Effect of 18 h auxin-induced UPF1 depletion on the proteome of human HCT116 cells [1-277 of 555]

UPF1 drives nonsense-mediated mRNA decay (NMD), which removes transcripts containing premature stop codons. HCT116 colorectal cancer cells were engineered so that UPF1 carries an auxin-inducible degron. Cells treated with indole-3-acetic acid for 18 h to deplete UPF1 were compared with cells given DMSO.

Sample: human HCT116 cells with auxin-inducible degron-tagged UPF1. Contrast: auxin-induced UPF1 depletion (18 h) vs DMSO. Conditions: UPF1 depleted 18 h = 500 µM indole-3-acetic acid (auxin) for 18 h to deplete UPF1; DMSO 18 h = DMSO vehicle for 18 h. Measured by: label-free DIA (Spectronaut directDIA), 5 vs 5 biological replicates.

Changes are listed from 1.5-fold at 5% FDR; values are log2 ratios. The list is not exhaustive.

Of 8326 proteins tested, 352 were higher and 203 lower in “UPF1 depleted 18 h” than in “DMSO 18 h”.

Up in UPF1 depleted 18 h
* LTN1 (E3 ubiquitin-protein ligase listerin)	+3.2, 5/5 agree
* SEC31A (Protein transport protein Sec31A)	+3.2, 5/5 agree
* KMT2B (Histone-lysine N-methyltransferase 2B)	+2.9, 5/5 agree
* SCD (Stearoyl-CoA desaturase)	+2.8, 5/5 agree
* BRF2 (Transcription factor IIIB 50 kDa subunit)	+2.5, 5/5 agree
* ABHD4 ((Lyso)-N-acylphosphatidylethanolamine lipase)	+2.5, 5/5 agree
* PCSK9 (Proprotein convertase subtilisin/kexin type 9)	+2.5, 5/5 agree
* SCNN1A (Epithelial sodium channel subunit alpha)	+2.4, 5/5 agree
* SESN2 (Sestrin-2)	+2.4, 5/5 agree
* STC2 (Stanniocalcin-2)	+2.4, 5/5 agree
* ADAMTS14 (A disintegrin and metalloproteinase with thrombospondin motifs 14)	+2.3, 5/5 agree
* ATF3 (Cyclic AMP-dependent transcription factor ATF-3)	+2.3, 5/5 agree
* GADD45B (Growth arrest and DNA damage-inducible protein GADD45 beta)	+2.1, 5/5 agree
* PIDD1	+2.0, 5/5 agree
* GDF15 (Growth/differentiation factor 15)	+2.0, 5/5 agree
* TAF1D (TATA box-binding protein-associated factor RNA polymerase I subunit D)	+2.0, 5/5 agree
* PLIN2 (Perilipin-2)	+2.0, 5/5 agree
* FAM219B (Protein FAM219B)	+2.0, 5/5 agree
* LDLR (Low-density lipoprotein receptor)	+1.9, 5/5 agree
* TNFSF9 (Tumor necrosis factor ligand superfamily member 9)	+1.9, 5/5 agree
* POLD4 (DNA polymerase delta subunit 4)	+1.9, 5/5 agree
* ANKS3 (Ankyrin repeat and SAM domain-containing protein 3)	+1.8, 5/5 agree
* MSH5-SAPCD1 (DNA mismatch repair protein)	+1.8, 5/5 agree
* SMIM14 (Small integral membrane protein 14)	+1.8, 5/5 agree
* ULBP1 (UL16-binding protein 1)	+1.8, 5/5 agree
* UPP1 (Uridine phosphorylase 1)	+1.7, 5/5 agree
* TSPYL2 (Testis-specific Y-encoded-like protein 2)	+1.7, 5/5 agree
* PTBP2 (Polypyrimidine tract-binding protein 2)	+1.7, 5/5 agree
* BHLHA15 (Class A basic helix-loop-helix protein 15)	+1.7, 5/5 agree
* HMOX1 (Heme oxygenase 1)	+1.7, 5/5 agree
* SLC7A6OS (Probable RNA polymerase II nuclear localization protein SLC7A6OS)	+1.7, 5/5 agree
* MKRN3 (E3 ubiquitin-protein ligase makorin-3)	+1.7, 5/5 agree
* WHAMM (WASP homolog-associated protein with actin, membranes and microtubules)	+1.6, 5/5 agree
* LAMA5 (Laminin subunit alpha-5)	+1.6, 5/5 agree
* MVK (Mevalonate kinase)	+1.6, 5/5 agree
* RASSF1 (Ras association domain-containing protein 1)	+1.6, 5/5 agree
* MAFF (Transcription factor MafF)	+1.6, 5/5 agree
* RHOB (Rho-related GTP-binding protein RhoB)	+1.6, 5/5 agree
* LRIG2 (Leucine-rich repeats and immunoglobulin-like domains protein 2)	+1.6, 5/5 agree
* BTN2A1 (Butyrophilin subfamily 2 member A1)	+1.5, 5/5 agree
* FAM193A (Protein FAM193A)	+1.5, 5/5 agree
* HERPUD1 (Homocysteine-responsive endoplasmic reticulum-resident ubiquitin-like domain member 1 protein)	+1.5, 5/5 agree
* MID1IP1 (Mid1-interacting protein 1)	+1.5, 5/5 agree
* NBPF26 (NBPF family member NBPF26)	+1.5, 5/5 agree
* APOD (Apolipoprotein D)	+1.5, 5/5 agree
* RBCK1 (RanBP-type and C3HC4-type zinc finger-containing protein 1)	+1.5, 5/5 agree
* TEP1 (Telomerase protein component 1)	+1.5, 5/5 agree
* GABARAPL1 (Gamma-aminobutyric acid receptor-associated protein-like 1)	+1.5, 5/5 agree
* SREBF1 (Sterol regulatory element-binding protein 1)	+1.5, 5/5 agree
* NAT9 (Alpha/beta-tubulin-N-acetyltransferase 9)	+1.4, 5/5 agree
* SLC7A11 (Cystine/glutamate transporter)	+1.4, 5/5 agree
* BBC3 (Bcl-2-binding component 3, isoforms 1/2)	+1.4, 5/5 agree
* LPIN1 (Phosphatidate phosphatase LPIN1)	+1.4, 5/5 agree
* ZFP36 (mRNA decay activator protein ZFP36)	+1.4, 5/5 agree
* ZNF276 (Zinc finger protein 276)	+1.4, 5/5 agree
* C1orf116	+1.4, 5/5 agree
* SMG9 (Nonsense-mediated mRNA decay factor SMG9)	+1.4, 5/5 agree
* KLF2 (Krueppel-like factor 2)	+1.4, 5/5 agree
* SP140L (Nuclear body protein SP140-like protein)	+1.3, 5/5 agree
* TMEM242 (Transmembrane protein 242)	+1.3, 5/5 agree
* PRNP (Major prion protein)	+1.3, 5/5 agree
* CENPE (Centromere-associated protein E)	+1.3, 5/5 agree
* TNKS (Poly [ADP-ribose] polymerase tankyrase-1)	+1.3, 5/5 agree
* PDCD4 (Programmed cell death protein 4)	+1.3, 5/5 agree
* STYK1 (Tyrosine-protein kinase STYK1)	+1.3, 5/5 agree
* ITFG2 (KICSTOR complex protein ITFG2)	+1.3, 5/5 agree
* AGRN (Agrin)	+1.3, 5/5 agree
* CYB561 (Transmembrane ascorbate-dependent reductase CYB561)	+1.3, 5/5 agree
* NPC1 (NPC intracellular cholesterol transporter 1)	+1.3, 5/5 agree
* ERN1 (Serine/threonine-protein kinase/endoribonuclease IRE1)	+1.2, 5/5 agree
* PAQR7 (Membrane progestin receptor alpha)	+1.2, 5/5 agree
* A0A6Q8PHD2 (Interferon-related developmental regulator 1)	+1.2, 5/5 agree
* RIOK3 (Serine/threonine-protein kinase RIO3)	+1.2, 5/5 agree
* ULBP3 (UL16-binding protein 3)	+1.2, 5/5 agree
* MRFAP1L2 (MORF4 family associated protein 1 like 2)	+1.2, 5/5 agree
* GORAB (RAB6-interacting golgin)	+1.2, 5/5 agree
* CLK1 (Dual specificity protein kinase CLK1)	+1.2, 5/5 agree
* TNFRSF12A (Tumor necrosis factor receptor superfamily member 12A)	+1.2, 5/5 agree
* CASC3 (Protein CASC3)	+1.2, 5/5 agree
* NIBAN1 (Protein Niban 1)	+1.2, 5/5 agree
* GTPBP2 (GTP-binding protein 2)	+1.2, 5/5 agree
* SMIM7 (Small integral membrane protein 7)	+1.2, 5/5 agree
* NAXD (ATP-dependent (S)-NAD(P)H-hydrate dehydratase)	+1.2, 5/5 agree
* PSMC3IP (Homologous-pairing protein 2 homolog)	+1.1, 5/5 agree
* CCDC134 (Coiled-coil domain-containing protein 134)	+1.1, 5/5 agree
* ABHD2 (Monoacylglycerol lipase ABHD2)	+1.1, 5/5 agree
* UBE2A (Ubiquitin-conjugating enzyme E2 A)	+1.1, 5/5 agree
* MST1R (Macrophage-stimulating protein receptor)	+1.1, 5/5 agree
* FNBP4 (Formin-binding protein 4)	+1.1, 5/5 agree
* ABCA7 (Phospholipid-transporting ATPase ABCA7)	+1.1, 5/5 agree
* JUN (Transcription factor Jun)	+1.1, 5/5 agree
* ICAM5 (Intercellular adhesion molecule 5)	+1.1, 5/5 agree
* HNRNPUL2 (Heterogeneous nuclear ribonucleoprotein U-like protein 2)	+1.1, 5/5 agree
* ZSWIM8 (Zinc finger SWIM domain-containing protein 8)	+1.1, 5/5 agree
* DNAH1 (Dynein axonemal heavy chain 1)	+1.1, 5/5 agree
* TUBA3E (Tubulin alpha-3E chain)	+1.1, 5/5 agree
* C19orf54	+1.1, 5/5 agree
* SLC25A38 (Mitochondrial glycine transporter)	+1.1, 5/5 agree
* DNAJB2 (DnaJ homolog subfamily B member 2)	+1.1, 5/5 agree
* NCOR1 (Nuclear receptor corepressor 1)	+1.1, 5/5 agree
* FBXO44 (F-box only protein 44)	+1.1, 5/5 agree
* SLC1A4 (Neutral amino acid transporter A)	+1.1, 5/5 agree
* IBTK (Inhibitor of Bruton tyrosine kinase)	+1.1, 5/5 agree
* SMG1 (Serine/threonine-protein kinase SMG1)	+1.1, 5/5 agree
* WHR1 (STK19)	+1.1, 5/5 agree
* DNAJB9 (DnaJ homolog subfamily B member 9)	+1.1, 5/5 agree
* APLF (Aprataxin and PNK-like factor)	+1.1, 5/5 agree
* TNFRSF10B (Tumor necrosis factor receptor superfamily member 10B)	+1.1, 5/5 agree
* VGF (Neurosecretory protein VGF)	+1.1, 5/5 agree
* R3HCC1L (Coiled-coil domain-containing protein R3HCC1L)	+1.1, 5/5 agree
* DOLPP1 (Dolichyldiphosphatase 1)	+1.1, 5/5 agree
* TACSTD2 (Tumor-associated calcium signal transducer 2)	+1.1, 5/5 agree
* SC5D (Lathosterol oxidase)	+1.0, 5/5 agree
* GPT2 (Alanine aminotransferase 2)	+1.0, 5/5 agree
* LAMB3 (Laminin subunit beta-3)	+1.0, 5/5 agree
* IDI1 (Isopentenyl-diphosphate Delta-isomerase 1)	+1.0, 5/5 agree
* MAP1LC3B2 (Microtubule-associated protein 1 light chain 3 beta 2)	+1.0, 5/5 agree
* UQCC3 (Ubiquinol-cytochrome-c reductase complex assembly factor 3)	+1.0, 5/5 agree
* PI4K2A (Phosphatidylinositol 4-kinase type 2-alpha)	+1.0, 5/5 agree
* ENGASE (Cytosolic endo-beta-N-acetylglucosaminidase)	+1.0, 5/5 agree
* PEA15 (Astrocytic phosphoprotein PEA-15)	+1.0, 5/5 agree
* SRSF8 (Serine/arginine-rich splicing factor 8)	+1.0, 5/5 agree
* SLC43A2 (Large neutral amino acids transporter small subunit 4)	+1.0, 5/5 agree
* TSTD2 (Thiosulfate sulfurtransferase/rhodanese-like domain-containing protein 2)	+1.0, 5/5 agree
* HSPD1P1	+1.0, 5/5 agree
* SERINC1 (Serine incorporator 1)	+1.0, 5/5 agree
* CDKN1A (Cyclin-dependent kinase inhibitor 1)	+1.0, 5/5 agree
* KLHL25 (Kelch-like protein 25)	+1.0, 5/5 agree
* A0A2R8YCV2 (Uncharacterized protein)	+1.0, 5/5 agree
* MSMO1 (Methylsterol monooxygenase 1)	+1.0, 5/5 agree
* WDR45 (WD repeat domain phosphoinositide-interacting protein 4)	+1.0, 5/5 agree
* KDM5A (Lysine-specific demethylase 5A)	+1.0, 5/5 agree
* ITPKC (Inositol-trisphosphate 3-kinase C)	+1.0, 5/5 agree
* SQLE (Squalene monooxygenase)	+1.0, 5/5 agree
* SRXN1 (Sulfiredoxin-1)	+1.0, 5/5 agree
* AP5Z1 (AP-5 complex subunit zeta-1)	+1.0, 5/5 agree
* SUGP2 (SURP and G-patch domain-containing protein 2)	+1.0, 5/5 agree
* FADS1 (Acyl-CoA (8-3)-desaturase)	+1.0, 5/5 agree
* CRELD1 (Protein disulfide isomerase CRELD1)	+1.0, 5/5 agree

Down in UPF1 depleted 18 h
* UPF1 (Regulator of nonsense transcripts 1)	-3.9, 5/5 agree
* ERVMER34-1 (Endogenous retroviral envelope protein HEMO)	-1.7, 5/5 agree
* HMGCR (3-hydroxy-3-methylglutaryl-coenzyme A reductase)	-1.7, 5/5 agree
* PTPRU (Receptor-type tyrosine-protein phosphatase U)	-1.6, 4/4 agree
* FSTL1 (Follistatin-related protein 1)	-1.5, 3/3 agree
* ATRAID (All-trans retinoic acid-induced differentiation factor)	-1.5, 4/4 agree
* FOXO1 (Forkhead box protein O1)	-1.5, 5/5 agree
* CLK2 (Dual specificity protein kinase CLK2)	-1.4, 5/5 agree
* LRRC58 (Leucine-rich repeat-containing protein 58)	-1.4, 5/5 agree
* RNFT1 (E3 ubiquitin-protein ligase RNFT1)	-1.3, 4/4 agree
* TRERF1 (Transcriptional-regulating factor 1)	-1.3, 5/5 agree
* GNB5 (Guanine nucleotide-binding protein subunit beta-5)	-1.3, 5/5 agree
* CHST12 (Carbohydrate sulfotransferase 12)	-1.2, 5/5 agree
* MELK (Maternal embryonic leucine zipper kinase)	-1.2, 5/5 agree
* LRFN1 (Leucine-rich repeat and fibronectin type III domain-containing protein 1)	-1.2, 5/5 agree
* EXO1 (Exonuclease 1)	-1.2, 5/5 agree
* DEPDC1 (DEP domain-containing protein 1A)	-1.2, 5/5 agree
* SSBP3 (Single-stranded DNA-binding protein 3)	-1.2, 5/5 agree
* UBE2J2 (Ubiquitin-conjugating enzyme E2 J2)	-1.1, 5/5 agree
* RHOBTB3 (Rho-related BTB domain-containing protein 3)	-1.1, 5/5 agree
* ARLN (Sarcoplasmic/endoplasmic reticulum calcium ATPase regulator ARLN)	-1.1, 4/4 agree
* MSX1 (Homeobox protein MSX-1)	-1.1, 5/5 agree
* CDCA7 (Cell division cycle-associated protein 7)	-1.1, 5/5 agree
* SKP2 (S-phase kinase-associated protein 2)	-1.1, 5/5 agree
* RFX7 (DNA-binding protein RFX7)	-1.1, 3/3 agree
* C12orf60 (Uncharacterized protein C12orf60)	-1.1, 5/5 agree
* ARL4C (ADP-ribosylation factor-like protein 4C)	-1.1, 5/5 agree
* OBI1 (ORC ubiquitin ligase 1)	-1.1, 5/5 agree
* YY1AP1 (YY1-associated protein 1)	-1.1, 5/5 agree
* COL18A1 (Collagen alpha-1(XVIII) chain)	-1.1, 5/5 agree
* ADGRA3 (Adhesion G protein-coupled receptor A3)	-1.1, 5/5 agree
* ZNF557 (Zinc finger protein 557)	-1.0, 3/3 agree
* ARL4A (ADP-ribosylation factor-like protein 4A)	-1.0, 5/5 agree
* IGFBP2 (Insulin-like growth factor-binding protein 2)	-1.0, 5/5 agree
* TET2 (Methylcytosine dioxygenase TET2)	-1.0, 5/5 agree
* SORL1 (Sortilin-related receptor)	-1.0, 5/5 agree
* MCM10 (Protein MCM10 homolog)	-1.0, 5/5 agree
* FBXL6 (F-box/LRR-repeat protein 6)	-1.0, 5/5 agree
* ZNF274 (Neurotrophin receptor-interacting factor homolog)	-1.0, 5/5 agree
* BRIP1 (Fanconi anemia group J protein)	-1.0, 5/5 agree
* PCLAF (PCNA-associated factor)	-1.0, 5/5 agree
* ZIC2 (Zinc finger protein ZIC 2)	-1.0, 5/5 agree
* CISD3 (CDGSH iron-sulfur domain-containing protein 3, mitochondrial)	-1.0, 4/4 agree
* MAST2 (Microtubule-associated serine/threonine-protein kinase 2)	-0.9, 5/5 agree
* GPRC5B (G-protein coupled receptor family C group 5 member B)	-0.9, 4/4 agree
* PLK1 (Serine/threonine-protein kinase PLK1)	-0.9, 5/5 agree
* CCNB2 (G2/mitotic-specific cyclin-B2)	-0.9, 5/5 agree
* GLDC (Glycine dehydrogenase (decarboxylating), mitochondrial)	-0.9, 5/5 agree
* FOXC1 (Forkhead box protein C1)	-0.9, 5/5 agree
* SLC39A4 (Zinc transporter ZIP4)	-0.9, 5/5 agree
* PTTG1 (Securin)	-0.9, 5/5 agree
* AHR (Aryl hydrocarbon receptor)	-0.9, 5/5 agree
* SRSF5 (Serine/arginine-rich splicing factor 5)	-0.9, 5/5 agree
* IPMK (Inositol polyphosphate multikinase)	-0.9, 5/5 agree
* BBLN (Bublin coiled-coil protein)	-0.9, 5/5 agree
* SGO1 (Shugoshin 1)	-0.9, 5/5 agree
* NPW (Neuropeptide W)	-0.9, 5/5 agree
* CDCA2 (Cell division cycle-associated protein 2)	-0.9, 5/5 agree
* SCG2 (Secretogranin-2)	-0.9, 5/5 agree
* PRELID1 (PRELI domain-containing protein 1, mitochondrial)	-0.9, 4/4 agree
* FBXO45 (F-box/SPRY domain-containing protein 1)	-0.9, 5/5 agree
* KITLG (Kit ligand)	-0.9, 5/5 agree
* NOTCH3 (Neurogenic locus notch homolog protein 3)	-0.9, 5/5 agree
* ZNF275 (Zinc finger protein 275)	-0.9, 4/5 agree
* TFAP2E (Transcription factor AP-2-epsilon)	-0.9, 4/4 agree
* ZNF483 (Zinc finger protein 483)	-0.9, 5/5 agree
* CELSR2 (Cadherin EGF LAG seven-pass G-type receptor 2)	-0.9, 5/5 agree
* ESCO2 (N-acetyltransferase ESCO2)	-0.9, 5/5 agree
* LRRC24 (Leucine-rich repeat-containing protein 24)	-0.9, 4/4 agree
* PKMYT1 (Membrane-associated tyrosine- and threonine-specific cdc2-inhibitory kinase)	-0.9, 5/5 agree
* TPM2 (Tropomyosin beta chain)	-0.9, 5/5 agree
* TNS3 (Tensin-3)	-0.8, 5/5 agree
* RTL8C (Retrotransposon Gag-like protein 8C)	-0.8, 5/5 agree
* SPA17 (Sperm surface protein Sp17)	-0.8, 5/5 agree
* CIBAR1 (CBY1-interacting BAR domain-containing protein 1)	-0.8, 5/5 agree
* SGO2 (Shugoshin 2)	-0.8, 5/5 agree
* FOXM1 (Forkhead box protein M1)	-0.8, 5/5 agree
* PLEKHG6 (Pleckstrin homology domain-containing family G member 6)	-0.8, 5/5 agree
* CCNB1 (G2/mitotic-specific cyclin-B1)	-0.8, 5/5 agree
* CDC7 (Cell division cycle 7-related protein kinase)	-0.8, 5/5 agree
* TUBB1 (Tubulin beta-1 chain)	-0.8, 5/5 agree
* UBE3B (Ubiquitin-protein ligase E3B)	-0.8, 5/5 agree
* TSKU (Tsukushi)	-0.8, 4/5 agree
* RNF115 (E3 ubiquitin-protein ligase RNF115)	-0.8, 5/5 agree
* MAML1 (Mastermind-like protein 1)	-0.8, 5/5 agree
* ODC1 (Ornithine decarboxylase)	-0.8, 5/5 agree
* DOCK4 (Dedicator of cytokinesis protein 4)	-0.8, 4/4 agree
* A0A1W2PQ13 (Major facilitator superfamily domain containing 14A)	-0.8, 5/5 agree
* ANTKMT (Adenine nucleotide translocase lysine N-methyltransferase)	-0.8, 5/5 agree
* CDKN2AIPNL (CDKN2AIP N-terminal-like protein)	-0.8, 5/5 agree
* ZNF367 (Zinc finger protein 367)	-0.8, 5/5 agree
* TMEM131L (Transmembrane protein 131-like)	-0.8, 5/5 agree
* ZNF205 (Transcriptional repressor RHIT)	-0.8, 5/5 agree
* PRELID3B (PRELI domain containing protein 3B)	-0.8, 5/5 agree
* AMZ2 (Archaemetzincin-2)	-0.8, 5/5 agree
* EGFL7 (Epidermal growth factor-like protein 7)	-0.8, 5/5 agree
* LZTS2 (Leucine zipper putative tumor suppressor 2)	-0.8, 5/5 agree
* GNPTAB (N-acetylglucosamine-1-phosphotransferase subunits alpha/beta)	-0.8, 5/5 agree
* EID2 (EP300-interacting inhibitor of differentiation 2)	-0.8, 5/5 agree
* RASSF8 (Ras association domain-containing protein 8)	-0.8, 5/5 agree
* PRAME (Melanoma antigen preferentially expressed in tumors)	-0.8, 5/5 agree
* PRR11 (Proline-rich protein 11)	-0.7, 5/5 agree
* BMP2K (BMP-2-inducible protein kinase)	-0.7, 5/5 agree
* LRR1 (Leucine-rich repeat protein 1)	-0.7, 5/5 agree
* PTPN14 (Tyrosine-protein phosphatase non-receptor type 14)	-0.7, 5/5 agree
* TWSG1 (Twisted gastrulation protein homolog 1)	-0.7, 5/5 agree
* BOD1 (Biorientation of chromosomes in cell division protein 1)	-0.7, 5/5 agree
* TMEM132A (Transmembrane protein 132A)	-0.7, 5/5 agree
* SEMA4D (Semaphorin-4D)	-0.7, 5/5 agree
* PLCB4 (1-phosphatidylinositol 4,5-bisphosphate phosphodiesterase beta-4)	-0.7, 5/5 agree
* ARHGEF26 (Rho guanine nucleotide exchange factor 26)	-0.7, 4/4 agree
* FAAP20 (Fanconi anemia core complex-associated protein 20)	-0.7, 5/5 agree
* CDC20 (Cell division cycle protein 20 homolog)	-0.7, 5/5 agree
* ADCY3 (Adenylate cyclase type 3)	-0.7, 5/5 agree
* RAB20 (Ras-related protein Rab-20)	-0.7, 5/5 agree
* SPPL3 (Signal peptide peptidase-like 3)	-0.7, 5/5 agree
* RBBP8 (DNA endonuclease RBBP8)	-0.7, 5/5 agree
* KANK2 (KN motif and ankyrin repeat domain-containing protein 2)	-0.7, 5/5 agree
* DONSON (Protein downstream neighbor of Son)	-0.7, 5/5 agree
* NADSYN1 (Glutamine-dependent NAD(+) synthetase)	-0.7, 5/5 agree
* ZIC3 (Zinc finger protein ZIC 3)	-0.7, 5/5 agree
* TUBD1 (Tubulin delta chain)	-0.7, 5/5 agree
* RFLNB (Refilin-B)	-0.7, 5/5 agree
* RAB38 (Ras-related protein Rab-38)	-0.7, 5/5 agree
* RAB29 (Ras-related protein Rab-7L1)	-0.7, 5/5 agree
* FYTTD1 (UAP56-interacting factor)	-0.7, 5/5 agree
* SNX14 (Sorting nexin-14)	-0.7, 5/5 agree
* TGFB1 (Transforming growth factor beta-1 proprotein)	-0.7, 5/5 agree
* AURKA (Aurora kinase A)	-0.7, 5/5 agree
* ANKMY2 (Ankyrin repeat and MYND domain-containing protein 2)	-0.7, 5/5 agree
* SEC14L1 (SEC14-like protein 1)	-0.7, 5/5 agree
* MRPS28 (Small ribosomal subunit protein bS1m)	-0.7, 5/5 agree
* KLK6 (Kallikrein-6)	-0.7, 5/5 agree
* BTG3 (Protein BTG3)	-0.7, 5/5 agree
* BUB1 (Mitotic checkpoint serine/threonine-protein kinase BUB1)	-0.7, 5/5 agree
* COL6A1 (Collagen alpha-1(VI) chain)	-0.7, 5/5 agree
* WDR76 (WD repeat-containing protein 76)	-0.7, 5/5 agree
* GPC4 (Glypican-4)	-0.7, 5/5 agree

Stress and NMD-sensitive proteins (LTN1, SESN2, ATF3, GADD45B, GDF15) rise. Sterol-regulated proteins (SCD, PCSK9, LDLR) rise while HMGCR falls. Proliferation-associated proteins such as MELK, PTTG1, SKP2 and EXO1 decrease, suggesting slower cycling at this stage.